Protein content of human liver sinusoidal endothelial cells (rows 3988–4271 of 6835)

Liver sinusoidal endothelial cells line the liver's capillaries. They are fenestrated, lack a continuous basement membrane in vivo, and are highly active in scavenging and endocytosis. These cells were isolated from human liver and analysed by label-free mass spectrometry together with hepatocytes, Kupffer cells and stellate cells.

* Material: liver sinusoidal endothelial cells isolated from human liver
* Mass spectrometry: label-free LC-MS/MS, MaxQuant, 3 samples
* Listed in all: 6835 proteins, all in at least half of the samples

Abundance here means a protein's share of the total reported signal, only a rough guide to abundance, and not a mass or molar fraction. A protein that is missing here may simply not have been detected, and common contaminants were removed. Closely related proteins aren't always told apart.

| rank | symbol | accession | protein name | abundance (ppm) |
| --- | --- | --- | --- | --- |
| 3988 | KNOP1 | Q1ED39 | Lysine-rich nucleolar protein 1 | 12 |
| 3989 | PRKCD | Q05655 | Protein kinase C delta type | 12 |
| 3990 | CMBL | Q96DG6 | Carboxymethylenebutenolidase homolog | 12 |
| 3991 | BCKDHB | P21953 | 2-oxoisovalerate dehydrogenase subunit beta, mitochondrial | 12 |
| 3992 | FLCN | Q8NFG4 | Folliculin | 12 |
| 3993 | TSC22D4 | Q9Y3Q8 | TSC22 domain family protein 4 | 12 |
| 3994 | STX18 | Q9P2W9 | Syntaxin-18 | 12 |
| 3995 | STX7 | O15400 | Syntaxin-7 | 12 |
| 3996 | PTGR3 | Q8N4Q0 | Prostaglandin reductase 3 | 12 |
| 3997 | WDFY3 | Q8IZQ1 | WD repeat and FYVE domain-containing protein 3 | 12 |
| 3998 | CST3 | P01034 | Cystatin-C | 12 |
| 3999 | TFB2M | Q9H5Q4 | Dimethyladenosine transferase 2, mitochondrial | 12 |
| 4000 | TECPR1 | Q7Z6L1 | Tectonin beta-propeller repeat-containing protein 1 | 12 |
| 4001 | FOXK2 | Q01167 | Forkhead box protein K2 | 12 |
| 4002 | SLC30A6 | Q6NXT4 | Zinc transporter 6 | 12 |
| 4003 | STAM | Q92783 | Signal transducing adapter molecule 1 | 12 |
| 4004 | SLX9 | Q9NSI2 | Ribosome biogenesis protein SLX9 homolog | 12 |
| 4005 | ZNRD2 | O60232 | Protein ZNRD2 | 12 |
| 4006 | PQBP1 | O60828 | Polyglutamine-binding protein 1 | 12 |
| 4007 | TRAFD1 | O14545 | TRAF-type zinc finger domain-containing protein 1 | 12 |
| 4008 | SLAIN2 | Q9P270 | SLAIN motif-containing protein 2 | 12 |
| 4009 | MAGED1 | Q9Y5V3 | Melanoma-associated antigen D1 | 12 |
| 4010 | DNAJC19 | Q96DA6 | Mitochondrial import inner membrane translocase subunit TIM14 | 12 |
| 4011 | DNAJB2 | P25686 | DnaJ homolog subfamily B member 2 | 12 |
| 4012 | PPIE | Q9UNP9 | Peptidyl-prolyl cis-trans isomerase E | 12 |
| 4013 | RICTOR | Q6R327 | Rapamycin-insensitive companion of mTOR | 12 |
| 4014 | RANBP10 | Q6VN20 | Ran-binding protein 10 | 12 |
| 4015 | SLC41A3 | Q96GZ6 | Solute carrier family 41 member 3 | 12 |
| 4016 | MFSD12 | Q6NUT3 | Major facilitator superfamily domain-containing protein 12 | 12 |
| 4017 | INTS8 | Q75QN2 | Integrator complex subunit 8 | 12 |
| 4018 | OSBPL11 | Q9BXB4 | Oxysterol-binding protein-related protein 11 | 12 |
| 4019 | SCAF1 | Q9H7N4 | Splicing factor, arginine/serine-rich 19 | 12 |
| 4020 | DHRSX | Q8N5I4 | Polyprenol dehydrogenase | 12 |
| 4021 | GBP2 | P32456 | Guanylate-binding protein 2 | 12 |
| 4022 | TRIM3 | O75382 | Tripartite motif-containing protein 3 | 12 |
| 4023 | AKT1S1 | Q96B36 | Proline-rich AKT1 substrate 1 | 12 |
| 4024 | IPO13 | O94829 | Importin-13 | 12 |
| 4025 | POP7 | O75817 | Ribonuclease P protein subunit p20 | 11 |
| 4026 | TMEM63A | O94886 | Mechanosensitive cation channel TMEM63A | 11 |
| 4027 | CDK13 | Q14004 | Cyclin-dependent kinase 13 | 11 |
| 4028 | BSDC1 | Q9NW68 | BSD domain-containing protein 1 | 11 |
| 4029 | ADGRL4 | Q9HBW9 | Adhesion G protein-coupled receptor L4 | 11 |
| 4030 | CPVL | Q9H3G5 | Probable serine carboxypeptidase CPVL | 11 |
| 4031 | ARHGEF28 | Q8N1W1 | Rho guanine nucleotide exchange factor 28 | 11 |
| 4032 | SARS2 | Q9NP81 | Serine--tRNA ligase, mitochondrial | 11 |
| 4033 | ZNF106 | Q9H2Y7 | Zinc finger protein 106 | 11 |
| 4034 | MED12 | Q93074 | Mediator of RNA polymerase II transcription subunit 12 | 11 |
| 4035 | CDC40 | O60508 | Pre-mRNA-processing factor 17 | 11 |
| 4036 | CHTF18 | Q8WVB6 | Chromosome transmission fidelity protein 18 homolog | 11 |
| 4037 | DLGAP4 | Q9Y2H0 | Disks large-associated protein 4 | 11 |
| 4038 | CHD2 | O14647 | Chromodomain-helicase-DNA-binding protein 2 | 11 |
| 4039 | TMEM70 | Q9BUB7 | Transmembrane protein 70, mitochondrial | 11 |
| 4040 | LTBP2 | Q14767 | Latent-transforming growth factor beta-binding protein 2 | 11 |
| 4041 | SNX15 | Q9NRS6 | Sorting nexin-15 | 11 |
| 4042 | SMARCB1 | Q12824 | SWI/SNF-related matrix-associated actin-dependent regulator of chromatin subfamily B member 1 | 11 |
| 4043 | UBXN7 | O94888 | UBX domain-containing protein 7 | 11 |
| 4044 | ZC3HAV1L | Q96H79 | Zinc finger CCCH-type antiviral protein 1-like | 11 |
| 4045 | GNA14 | O95837 | Guanine nucleotide-binding protein subunit alpha-14 | 11 |
| 4046 | COL8A1 | P27658 | Collagen alpha-1(VIII) chain | 11 |
| 4047 | CNOT3 | O75175 | CCR4-NOT transcription complex subunit 3 | 11 |
| 4048 | KRI1 | Q8N9T8 | Protein KRI1 homolog | 11 |
| 4049 | VPS41 | P49754 | Vacuolar protein sorting-associated protein 41 homolog | 11 |
| 4050 | UQCR11 | O14957 | Cytochrome b-c1 complex subunit 10 | 11 |
| 4051 | IRF2BP1 | Q8IU81 | Interferon regulatory factor 2-binding protein 1 | 11 |
| 4052 | KIF11 | P52732 | Kinesin-like protein KIF11 | 11 |
| 4053 | CGGBP1 | Q9UFW8 | CGG triplet repeat-binding protein 1 | 11 |
| 4054 | MRPL16 | Q9NX20 | Large ribosomal subunit protein uL16m | 11 |
| 4055 | MTMR2 | Q13614 | Phosphatidylinositol-3,5-bisphosphate 3-phosphatase MTMR2 | 11 |
| 4056 | PDP1 | Q9P0J1 | [Pyruvate dehydrogenase [acetyl-transferring]]-phosphatase 1, mitochondrial | 11 |
| 4057 | YAP1 | P46937 | Transcriptional coactivator YAP1 | 11 |
| 4058 | MRPL41 | Q8IXM3 | Large ribosomal subunit protein mL41 | 11 |
| 4059 | IFT25 | Q9Y547 | Intraflagellar transport protein 25 homolog | 11 |
| 4060 | TAF6L | Q9Y6J9 | TAF6-like RNA polymerase II p300/CBP-associated factor-associated factor 65 kDa subunit 6L | 11 |
| 4061 | SULF2 | Q8IWU5 | Extracellular sulfatase Sulf-2 | 11 |
| 4062 | CHD8 | Q9HCK8 | Chromodomain-helicase-DNA-binding protein 8 | 11 |
| 4063 | TFB1M | Q8WVM0 | Dimethyladenosine transferase 1, mitochondrial | 11 |
| 4064 | WIZ | O95785 | Protein Wiz | 11 |
| 4065 | CCDC85B | Q15834 | Coiled-coil domain-containing protein 85B | 11 |
| 4066 | C9orf78 | Q9NZ63 | Splicing factor C9orf78 | 11 |
| 4067 | CHD1L | Q86WJ1 | Chromodomain-helicase-DNA-binding protein 1-like | 11 |
| 4068 | THG1L | Q9NWX6 | Probable tRNA(His) guanylyltransferase | 11 |
| 4069 | UBE2H | P62256 | Ubiquitin-conjugating enzyme E2 H | 11 |
| 4070 | RAB2B | Q8WUD1 | Ras-related protein Rab-2B | 11 |
| 4071 | CDKN2AIP | Q9NXV6 | CDKN2A-interacting protein | 11 |
| 4072 | TTC4 | O95801 | Tetratricopeptide repeat protein 4 | 11 |
| 4073 | EHMT2 | Q96KQ7 | Histone-lysine N-methyltransferase EHMT2 | 11 |
| 4074 | GYS2 | P54840 | Glycogen [starch] synthase, liver | 11 |
| 4075 | NOTCH2 | Q04721 | Neurogenic locus notch homolog protein 2 | 11 |
| 4076 | CLDND1 | Q9NY35 | Claudin domain-containing protein 1 | 11 |
| 4077 | RAB8A | P61006 | Ras-related protein Rab-8A | 11 |
| 4078 | HYPK | Q9NX55 | Huntingtin-interacting protein K | 11 |
| 4079 | SMIM20 | Q8N5G0 | Small integral membrane protein 20 | 11 |
| 4080 | POLR3A | O14802 | DNA-directed RNA polymerase III subunit RPC1 | 11 |
| 4081 | OTUD4 | Q01804 | OTU domain-containing protein 4 | 11 |
| 4082 | MTMR9 | Q96QG7 | Myotubularin-related protein 9 | 11 |
| 4083 | FANCI | Q9NVI1 | Fanconi anemia group I protein | 11 |
| 4084 | COQ8B | Q96D53 | Atypical kinase COQ8B, mitochondrial | 11 |
| 4085 | NCBP3 | Q53F19 | Nuclear cap-binding protein subunit 3 | 11 |
| 4086 | DCUN1D3 | Q8IWE4 | DCN1-like protein 3 | 11 |
| 4087 | QRICH1 | Q2TAL8 | Transcriptional regulator QRICH1 | 11 |
| 4088 | CASP10 | Q92851 | Caspase-10 | 11 |
| 4089 | CCZ1/CCZ1B | P86791 | Vacuolar fusion protein CCZ1 homolog | 11 |
| 4090 | COL5A2 | P05997 | Collagen alpha-2(V) chain | 11 |
| 4091 | SULT1B1 | O43704 | Sulfotransferase 1B1 | 11 |
| 4092 | APPL2 | Q8NEU8 | DCC-interacting protein 13-beta | 11 |
| 4093 | GPR180 | Q86V85 | Integral membrane protein GPR180 | 11 |
| 4094 | NME4 | O00746 | Nucleoside diphosphate kinase, mitochondrial | 11 |
| 4095 | AVEN | Q9NQS1 | Cell death regulator Aven | 11 |
| 4096 | SYTL4 | Q96C24 | Synaptotagmin-like protein 4 | 11 |
| 4097 | ALG11 | Q2TAA5 | GDP-Man:Man(3)GlcNAc(2)-PP-Dol alpha-1,2-mannosyltransferase | 11 |
| 4098 | CAMKK2 | Q96RR4 | Calcium/calmodulin-dependent protein kinase kinase 2 | 11 |
| 4099 | EDEM3 | Q9BZQ6 | ER degradation-enhancing alpha-mannosidase-like protein 3 | 11 |
| 4100 | NCBP2 | P52298 | Nuclear cap-binding protein subunit 2 | 11 |
| 4101 | METTL13 | Q8N6R0 | eEF1A lysine and N-terminal methyltransferase | 11 |
| 4102 | PNPLA8 | Q9NP80 | Calcium-independent phospholipase A2-gamma | 11 |
| 4103 | POLR2L | P62875 | DNA-directed RNA polymerases I, II, and III subunit RPABC5 | 11 |
| 4104 | CC2D1B | Q5T0F9 | Coiled-coil and C2 domain-containing protein 1B | 11 |
| 4105 | MKRN2 | Q9H000 | E3 ubiquitin-protein ligase makorin-2 | 11 |
| 4106 | GLMN | Q92990 | Glomulin | 11 |
| 4107 | ERBIN | Q96RT1 | Erbin | 11 |
| 4108 | GALNS | P34059 | N-acetylgalactosamine-6-sulfatase | 11 |
| 4109 | TMEM237 | Q96Q45 | Transmembrane protein 237 | 11 |
| 4110 | THOC7 | Q6I9Y2 | THO complex subunit 7 | 11 |
| 4111 | SPOUT1 | Q5T280 | 28S rRNA (uridine-N(3))-methyltransferase | 11 |
| 4112 | TOMM40L | Q969M1 | Mitochondrial import receptor subunit TOM40B | 11 |
| 4113 | DHRS7 | Q9Y394 | Dehydrogenase/reductase SDR family member 7 | 11 |
| 4114 | NAA30 | Q147X3 | N-alpha-acetyltransferase 30 | 11 |
| 4115 | CALHM5 | Q8N5C1 | Calcium homeostasis modulator protein 5 | 11 |
| 4116 | SNX7 | Q9UNH6 | Sorting nexin-7 | 11 |
| 4117 | IFT122 | Q9HBG6 | Intraflagellar transport protein 122 homolog | 11 |
| 4118 | PPP2R1B | P30154 | Serine/threonine-protein phosphatase 2A 65 kDa regulatory subunit A beta isoform | 11 |
| 4119 | PRR14 | Q9BWN1 | Proline-rich protein 14 | 11 |
| 4120 | SSU72 | Q9NP77 | RNA polymerase II subunit A C-terminal domain phosphatase SSU72 | 11 |
| 4121 | CLEC11A | Q9Y240 | C-type lectin domain family 11 member A | 11 |
| 4122 | RTN2 | O75298 | Reticulon-2 | 11 |
| 4123 | RPP25 | Q9BUL9 | Ribonuclease P protein subunit p25 | 11 |
| 4124 | SSH3 | Q8TE77 | Protein phosphatase Slingshot homolog 3 | 11 |
| 4125 | QSOX1 | O00391 | Sulfhydryl oxidase 1 | 11 |
| 4126 | GCLC | P48506 | Glutamate--cysteine ligase catalytic subunit | 11 |
| 4127 | POLR2K | P53803 | DNA-directed RNA polymerases I, II, and III subunit RPABC4 | 11 |
| 4128 | FCN3 | O75636 | Ficolin-3 | 11 |
| 4129 | DXO | O77932 | Decapping and exoribonuclease protein | 11 |
| 4130 | BNIP1 | Q12981 | Vesicle transport protein SEC20 | 11 |
| 4131 | XRCC4 | Q13426 | DNA repair protein XRCC4 | 11 |
| 4132 | PREX1 | Q8TCU6 | Phosphatidylinositol 3,4,5-trisphosphate-dependent Rac exchanger 1 protein | 11 |
| 4133 | LIMK2 | P53671 | LIM domain kinase 2 | 11 |
| 4134 | ZNF428 | Q96B54 | Zinc finger protein 428 | 11 |
| 4135 | ATG9A | Q7Z3C6 | Autophagy-related protein 9A | 11 |
| 4136 | PLIN2 | Q99541 | Perilipin-2 | 11 |
| 4137 | COMMD7 | Q86VX2 | COMM domain-containing protein 7 | 11 |
| 4138 | MED23 | Q9ULK4 | Mediator of RNA polymerase II transcription subunit 23 | 11 |
| 4139 | WDR7 | Q9Y4E6 | WD repeat-containing protein 7 | 11 |
| 4140 | NUP35 | Q8NFH5 | Nucleoporin NUP35 | 11 |
| 4141 | SLC4A7 | Q9Y6M7 | Sodium bicarbonate cotransporter 3 | 11 |
| 4142 | VCPIP1 | Q96JH7 | Deubiquitinating protein VCPIP1 | 11 |
| 4143 | TMEM259 | Q4ZIN3 | Membralin | 11 |
| 4144 | FBXL18 | Q96ME1 | F-box/LRR-repeat protein 18 | 11 |
| 4145 | SHOC2 | Q9UQ13 | Leucine-rich repeat protein SHOC-2 | 11 |
| 4146 | DYM | Q7RTS9 | Dymeclin | 11 |
| 4147 | IGHMBP2 | P38935 | DNA-binding protein SMUBP-2 | 10 |
| 4148 | RGS10 | O43665 | Regulator of G-protein signaling 10 | 10 |
| 4149 | MADD | Q8WXG6 | MAP kinase-activating death domain protein | 10 |
| 4150 | ZFYVE1 | Q9HBF4 | Zinc finger FYVE domain-containing protein 1 | 10 |
| 4151 | EEPD1 | Q7L9B9 | Endonuclease/exonuclease/phosphatase family domain-containing protein 1 | 10 |
| 4152 | RAB4B | P61018 | Ras-related protein Rab-4B | 10 |
| 4153 | ZMYM4 | Q5VZL5 | Zinc finger MYM-type protein 4 | 10 |
| 4154 | KNTC1 | P50748 | Kinetochore-associated protein 1 | 10 |
| 4155 | MICOS13 | Q5XKP0 | MICOS complex subunit MIC13 | 10 |
| 4156 | ERGIC2 | Q96RQ1 | Endoplasmic reticulum-Golgi intermediate compartment protein 2 | 10 |
| 4157 | GALK2 | Q01415 | N-acetylgalactosamine kinase | 10 |
| 4158 | RBBP6 | Q7Z6E9 | E3 ubiquitin-protein ligase RBBP6 | 10 |
| 4159 | RPS6KA1 | Q15418 | Ribosomal protein S6 kinase alpha-1 | 10 |
| 4160 | IGBP1 | P78318 | Immunoglobulin-binding protein 1 | 10 |
| 4161 | RABGGTB | P53611 | Geranylgeranyl transferase type-2 subunit beta | 10 |
| 4162 | FAM20B | O75063 | Glycosaminoglycan xylosylkinase | 10 |
| 4163 | ZNF579 | Q8NAF0 | Zinc finger protein 579 | 10 |
| 4164 | OSBPL5 | Q9H0X9 | Oxysterol-binding protein-related protein 5 | 10 |
| 4165 | HELZ | P42694 | Probable helicase with zinc finger domain | 10 |
| 4166 | TMEM161A | Q9NX61 | Transmembrane protein 161A | 10 |
| 4167 | ERF | P50548 | ETS domain-containing transcription factor ERF | 10 |
| 4168 | CASP6 | P55212 | Caspase-6 | 10 |
| 4169 | SRD5A3 | Q9H8P0 | Polyprenal reductase | 10 |
| 4170 | SASH1 | O94885 | SAM and SH3 domain-containing protein 1 | 10 |
| 4171 | GXYLT1 | Q4G148 | Glucoside xylosyltransferase 1 | 10 |
| 4172 | PDLIM3 | Q53GG5 | PDZ and LIM domain protein 3 | 10 |
| 4173 | C2CD5 | Q86YS7 | C2 domain-containing protein 5 | 10 |
| 4174 | PI4KB | Q9UBF8 | Phosphatidylinositol 4-kinase beta | 10 |
| 4175 | SMIM7 | Q9BQ49 | Small integral membrane protein 7 | 10 |
| 4176 | VTN | P04004 | Vitronectin | 10 |
| 4177 | SCLY | Q96I15 | Selenocysteine lyase | 10 |
| 4178 | MED1 | Q15648 | Mediator of RNA polymerase II transcription subunit 1 | 10 |
| 4179 | GADD45GIP1 | Q8TAE8 | Large ribosomal subunit protein mL64 | 10 |
| 4180 | SBNO1 | A3KN83 | Protein strawberry notch homolog 1 | 10 |
| 4181 | C2CD2 | Q9Y426 | C2 domain-containing protein 2 | 10 |
| 4182 | RASAL2 | Q9UJF2 | Ras GTPase-activating protein nGAP | 10 |
| 4183 | ATP9A | O75110 | Probable phospholipid-transporting ATPase IIA | 10 |
| 4184 | VTI1B | Q9UEU0 | Vesicle transport through interaction with t-SNAREs homolog 1B | 10 |
| 4185 | DCTN5 | Q9BTE1 | Dynactin subunit 5 | 10 |
| 4186 | KATNA1 | O75449 | Katanin p60 ATPase-containing subunit A1 | 10 |
| 4187 | LYVE1 | Q9Y5Y7 | Lymphatic vessel endothelial hyaluronic acid receptor 1 | 10 |
| 4188 | SFSWAP | Q12872 | Splicing factor, suppressor of white-apricot homolog | 10 |
| 4189 | LSM12 | Q3MHD2 | Protein LSM12 | 10 |
| 4190 | MX1 | P20591 | Interferon-induced GTP-binding protein Mx1 | 10 |
| 4191 | ARHGEF18 | Q6ZSZ5 | Rho guanine nucleotide exchange factor 18 | 10 |
| 4192 | SLC25A15 | Q9Y619 | Mitochondrial ornithine transporter 1 | 10 |
| 4193 | TLCD3A | Q8TBR7 | TLC domain-containing protein 3A | 10 |
| 4194 | ETV6 | P41212 | Transcription factor ETV6 | 10 |
| 4195 | LRCH4 | O75427 | Leucine-rich repeat and calponin homology domain-containing protein 4 | 10 |
| 4196 | RTN1 | Q16799 | Reticulon-1 | 10 |
| 4197 | COA6 | Q5JTJ3 | Cytochrome c oxidase assembly factor 6 homolog | 10 |
| 4198 | LIPE | Q05469 | Hormone-sensitive lipase | 10 |
| 4199 | NAT14 | Q8WUY8 | Probable N-acetyltransferase 14 | 10 |
| 4200 | UBFD1 | O14562 | Ubiquitin domain-containing protein UBFD1 | 10 |
| 4201 | MLH1 | P40692 | DNA mismatch repair protein Mlh1 | 10 |
| 4202 | LARP4 | Q71RC2 | La-related protein 4 | 10 |
| 4203 | GLCE | O94923 | D-glucuronyl C5-epimerase | 10 |
| 4204 | PKP4 | Q99569 | Plakophilin-4 | 10 |
| 4205 | TMEM63B | Q5T3F8 | Mechanosensitive cation channel TMEM63B | 10 |
| 4206 | RARS2 | Q5T160 | Probable arginine--tRNA ligase, mitochondrial | 10 |
| 4207 | MLYCD | O95822 | Malonyl-CoA decarboxylase, mitochondrial | 10 |
| 4208 | RNF123 | Q5XPI4 | E3 ubiquitin-protein ligase RNF123 | 10 |
| 4209 | HBA2 | G3V1N2 |  | 10 |
| 4210 | NBN | O60934 | Nibrin | 10 |
| 4211 | POLR1F | Q3B726 | DNA-directed RNA polymerase I subunit RPA43 | 10 |
| 4212 | ATG16L1 | Q676U5 | Autophagy-related protein 16-1 | 10 |
| 4213 | CYTH1 | Q15438 | Cytohesin-1 | 10 |
| 4214 | SLC30A9 | Q6PML9 | Proton-coupled zinc antiporter SLC30A9, mitochondrial | 10 |
| 4215 | HSBP1 | O75506 | Heat shock factor-binding protein 1 | 10 |
| 4216 | TBC1D22A | Q8WUA7 | TBC1 domain family member 22A | 10 |
| 4217 | ABHD11 | Q8NFV4 | sn-1-specific diacylglycerol lipase ABHD11 | 9.9 |
| 4218 | RDH13 | Q8NBN7 | Retinol dehydrogenase 13 | 9.9 |
| 4219 | CNPY3 | Q9BT09 | Protein canopy homolog 3 | 9.9 |
| 4220 | KIF4A | O95239 | Chromosome-associated kinesin KIF4A | 9.9 |
| 4221 | WASH3P/WASH2P/WASHC1/… | C4AMC7 | Putative WAS protein family homolog 3 | 9.9 |
| 4222 | RGS3 | P49796 | Regulator of G-protein signaling 3 | 9.9 |
| 4223 | HAUS5 | O94927 | HAUS augmin-like complex subunit 5 | 9.9 |
| 4224 | RING1 | Q06587 | E3 ubiquitin-protein ligase RING1 | 9.9 |
| 4225 | MGRN1 | O60291 | E3 ubiquitin-protein ligase MGRN1 | 9.9 |
| 4226 | ATRN | O75882 | Attractin | 9.9 |
| 4227 | PHAF1 | Q9BSU1 | Phagosome assembly factor 1 | 9.9 |
| 4228 | KDM2A | Q9Y2K7 | Lysine-specific demethylase 2A | 9.9 |
| 4229 | TRAPPC1 | Q9Y5R8 | Trafficking protein particle complex subunit 1 | 9.9 |
| 4230 | PPP2R5A | Q15172 | Serine/threonine-protein phosphatase 2A 56 kDa regulatory subunit alpha isoform | 9.8 |
| 4231 | TRMT2A | Q8IZ69 | tRNA (uracil-5-)-methyltransferase homolog A | 9.8 |
| 4232 | ITGA1 | P56199 | Integrin alpha-1 | 9.8 |
| 4233 | C8orf33 | Q9H7E9 | UPF0488 protein C8orf33 | 9.8 |
| 4234 | PTPRE | P23469 | Receptor-type tyrosine-protein phosphatase epsilon | 9.8 |
| 4235 | CSPG4 | Q6UVK1 | Chondroitin sulfate proteoglycan 4 | 9.8 |
| 4236 | CWF19L1 | Q69YN2 | CWF19-like protein 1 | 9.8 |
| 4237 | TRMU | O75648 | Mitochondrial tRNA-specific 2-thiouridylase 1 | 9.8 |
| 4238 | FAM43A | Q8N2R8 | Protein FAM43A | 9.8 |
| 4239 | TBC1D13 | Q9NVG8 | TBC1 domain family member 13 | 9.8 |
| 4240 | AK6 | Q9Y3D8 | Adenylate kinase isoenzyme 6 | 9.7 |
| 4241 | ATF7IP | Q6VMQ6 | Activating transcription factor 7-interacting protein 1 | 9.7 |
| 4242 | TBC1D2B | Q9UPU7 | TBC1 domain family member 2B | 9.7 |
| 4243 | TMEM131 | Q92545 | Transmembrane protein 131 | 9.7 |
| 4244 | UBE2A | P49459 | Ubiquitin-conjugating enzyme E2 A | 9.7 |
| 4245 | RABL3 | Q5HYI8 | Rab-like protein 3 | 9.7 |
| 4246 | RBBP5 | Q15291 | Retinoblastoma-binding protein 5 | 9.7 |
| 4247 | NAA35 | Q5VZE5 | N-alpha-acetyltransferase 35, NatC auxiliary subunit | 9.7 |
| 4248 | SIRT2 | Q8IXJ6 | NAD-dependent protein deacetylase sirtuin-2 | 9.7 |
| 4249 | RUSF1 | Q96GQ5 | RUS family member 1 | 9.7 |
| 4250 | JCAD | Q9P266 | Junctional cadherin 5-associated protein | 9.7 |
| 4251 | SFXN4 | Q6P4A7 | Sideroflexin-4 | 9.7 |
| 4252 | IRF9 | Q00978 | Interferon regulatory factor 9 | 9.7 |
| 4253 | MAIP1 | Q8WWC4 | m-AAA protease-interacting protein 1, mitochondrial | 9.7 |
| 4254 | ITIH2 | P19823 | Inter-alpha-trypsin inhibitor heavy chain H2 | 9.7 |
| 4255 | FAM177A1 | Q8N128 | Protein FAM177A1 | 9.7 |
| 4256 | DUS3L | Q96G46 | tRNA-dihydrouridine(47) synthase [NAD(P)(+)]-like | 9.7 |
| 4257 | ERCC3 | P19447 | General transcription and DNA repair factor IIH helicase/translocase subunit XPB | 9.7 |
| 4258 | IVNS1ABP | Q9Y6Y0 | Influenza virus NS1A-binding protein | 9.6 |
| 4259 | MYH11 | P35749 | Myosin-11 | 9.6 |
| 4260 | GALNT4 | Q8N4A0 | Polypeptide N-acetylgalactosaminyltransferase 4 | 9.6 |
| 4261 | AKAP17A | Q02040 | A-kinase anchor protein 17A | 9.6 |
| 4262 | KLHL22 | Q53GT1 | Kelch-like protein 22 | 9.6 |
| 4263 | UBAC2 | Q8NBM4 | Ubiquitin-associated domain-containing protein 2 | 9.6 |
| 4264 | OGFOD3 | Q6PK18 | 2-oxoglutarate and iron-dependent oxygenase domain-containing protein 3 | 9.6 |
| 4265 | RBBP9 | O75884 | Serine hydrolase RBBP9 | 9.6 |
| 4266 | UHRF2 | Q96PU4 | E3 ubiquitin-protein ligase UHRF2 | 9.6 |
| 4267 | IGFBP2 | P18065 | Insulin-like growth factor-binding protein 2 | 9.6 |
| 4268 | GATD1 | Q8NB37 | Glutamine amidotransferase-like class 1 domain-containing protein 1 | 9.6 |
| 4269 | POLR3B | Q9NW08 | DNA-directed RNA polymerase III subunit RPC2 | 9.6 |
| 4270 | CACNA2D1 | P54289 | Voltage-dependent calcium channel subunit alpha-2/delta-1 | 9.6 |
| 4271 | ORC3 | Q9UBD5 | Origin recognition complex subunit 3 | 9.5 |